## Rattus norvegicus Hsdl2, Hydroxysteroid dehydrogenase-like protein 2

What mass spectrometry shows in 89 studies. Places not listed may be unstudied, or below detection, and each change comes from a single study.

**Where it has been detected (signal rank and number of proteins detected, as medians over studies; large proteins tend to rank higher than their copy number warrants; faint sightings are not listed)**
- left ventricle: #150 of 5400 (1 study)
- right ventricle: #170 of 3200 (2 studies, 150 to 200)
- right atrium: #240 of 5700 (1 study)
- heart left ventricle: #190 of 3300 (5 studies, 170 to 320)
- left atrium: #260 of 5600 (1 study)
- heart ventricle: #170 of 2100 (1 study)
- heart: #240 of 2100 (14 studies, middle half 170 to 280)
- kidney tubules: #710 of 5900 (1 study)
- kidney: #690 of 4000 (6 studies, 350 to 1100)
- muscle: #420 of 1400 (1 study)
- atrial cardiomyocytes: #780 of 4400 (1 study)
- glomerulus: #960 of 6200 (1 study)
- neurointermediate lobe of pituitary: #1200 of 7400 (2 studies, 1100 to 1300)
- plantaris muscle: #480 of 1100 (1 study)
- spinal dorsal horn: #600 of 1700 (1 study)
- cardiomyocytes: #890 of 3000 (3 studies, 410 to 960)
- skeletal muscle: #830 of 2600 (2 studies, 360 to 1300)
- cardiomyocyte-neuron co-culture: #840 of 2500 (1 study)
- spinal cord: #1300 of 5500 (4 studies, 1000 to 2000)
- cerebellar white matter: #1200 of 4900 (1 study)
- liver: #1000 of 3300 (13 studies, middle half 780 to 1100)
- trigeminal ganglion: #1300 of 4800 (1 study)
- ovary: #890 of 2400 (1 study)
- R28 cells: #1300 of 4200 (1 study)
- frontal cortex: #1500 of 5800 (2 studies, 1300 to 1700)
- NR8383 cells: #1700 of 6000 (1 study)
- cerebellum molecular layer: #1500 of 5100 (1 study)
- cochlea: #1000 of 2000 (1 study)
- submandibular gland: #1600 of 4700 (1 study)
- spermatids: #1500 of 4200 (1 study)
- neocortex: #1400 of 3300 (1 study)
- spermatocytes: #1600 of 4300 (1 study)
- oligodendrocyte precursor cells: #1500 of 3400 (1 study)
- medial prefrontal cortex: #1700 of 4500 (1 study)
- lung: #1800 of 5100 (3 studies, 1300 to 2700)
- INS-1 832/13 cells: #1400 of 3200 (1 study)
- testis: #1400 of 3000 (4 studies, 1000 to 2000)
- thymus: #1700 of 3800 (1 study)
- primary hepatocytes: #1300 of 2200 (1 study)
- bone marrow mesenchymal stromal cells: #2400 of 7300 (1 study)
- spleen: #1500 of 2600 (1 study)
- INS-1 cells: #2000 of 5000 (1 study)
- hippocampus: #2000 of 4800 (7 studies, 1100 to 3300)
- INS-1E cells: #3000 of 10000 (1 study)
- brain: #1800 of 3300 (8 studies, middle half 1200 to 2000)
- lateral septum: #2000 of 3800 (1 study)
- cerebral cortex: #2200 of 3900 (1 study)
- cultured neuronal cells: #2900 of 6300 (1 study)
- Sertoli cells: #2500 of 4400 (1 study)
- cortical neurons: #2700 of 4700 (1 study)
- astrocytes: #2400 of 3700 (1 study)
- PC12 cells: #2600 of 3700 (2 studies, 2400 to 2700)
- primitive heart tube: #4100 of 7100 (1 study)
- heart primordium: #4700 of 7200 (1 study)

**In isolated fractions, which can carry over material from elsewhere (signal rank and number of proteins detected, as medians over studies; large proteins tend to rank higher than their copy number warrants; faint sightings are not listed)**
- heart, mitochondria: #230 of 790 (1 study)
- right ventricle, mitochondria: #410 of 2500 (1 study)
- spermatids, manchette: #420 of 1700 (1 study)
- frontal cortex, synaptosomes: #860 of 6700 (1 study)
- INS-1E cells, membranes: #1400 of 9300 (1 study)

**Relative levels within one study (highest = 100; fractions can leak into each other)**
- left ventricle 100, right ventricle 99, right atrium 43, left atrium 38
- heart 100, skeletal muscle 27, kidney 18, liver 12, down to spleen 2
- kidney 100, skeletal muscle 73, testis 41, lung 24
- fractions of INS-1E cells: membranes 100, whole 35, nucleus 17, cytoplasm 2

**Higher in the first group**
- 2 µM tebufenpyrad (24 h) vs DMSO solvent control [primary rat hepatocytes in culture]: 1.7-fold (n=3)

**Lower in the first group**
- myocardial infarction vs sham operation, 15 days after operation [heart tissue of rats]: 1.6-fold (n=3)
- pregnancy (day 18 of gestation) vs non-pregnant [liver of adult female Wistar rats]: 1.5-fold (n=7)
- Tbx18 transduction vs GFP transduction [neonatal rat ventricular myocytes in culture]: 1.4-fold (n=5)

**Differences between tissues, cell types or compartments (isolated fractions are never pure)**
- cytoplasm vs total lysate [Rattus norvegicus INS-1E cells]: 22-fold lower (n=3)
- membrane fraction vs total lysate [Rattus norvegicus INS-1E cells]: 2.2-fold higher (n=3)
- nucleus vs total lysate [Rattus norvegicus INS-1E cells]: 2.1-fold lower (n=3)
- kidney vs lung [Rattus norvegicus]: 6-fold higher (n=8, technical repeats)
- kidney vs liver [Rattus norvegicus]: 1.6-fold higher (n=3)
- tubules vs glomeruli, after ex vivo perifusion [Rattus norvegicus]: 1.8-fold higher (n=3)
- left atrium vs left ventricle [heart tissue of rats]: 2.6-fold lower (n=3)
- liver vs brain [Rattus norvegicus]: 2.1-fold higher (n=8, technical repeats)
- lung vs kidney [Rattus norvegicus]: 4.4-fold lower (n=4)
- skeletal muscle vs liver, both fresh frozen [Rattus norvegicus]: 3.3-fold higher (n=4)
- right atrium vs right ventricle [heart tissue of rats]: 2.3-fold lower (n=3)
- skeletal muscle vs heart [Rattus norvegicus]: 3.1-fold lower (n=8, technical repeats)
- testis vs kidney [Rattus norvegicus]: 2.4-fold lower (n=4)